== ZSWIM7 (Zinc finger SWIM domain-containing protein 7) in Homo sapiens ==

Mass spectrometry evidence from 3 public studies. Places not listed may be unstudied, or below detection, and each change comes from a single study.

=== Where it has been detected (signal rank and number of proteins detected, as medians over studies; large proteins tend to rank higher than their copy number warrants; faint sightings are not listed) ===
- HEK293 Flp-In cells; rank 4800 of 8400 (1 study)

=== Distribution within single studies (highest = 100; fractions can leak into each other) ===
- CAL-51 cells 100, HCC1419 cells 95, MCF7 cells 75, T47D cells 73, down to HCC38 cells 40

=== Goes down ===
- human induced pluripotent stem cells 201B7 vs human dermal fibroblasts HDF1388 in culture | iPSC 201B7 vs parental dermal fibroblasts | 4.5x (n=3)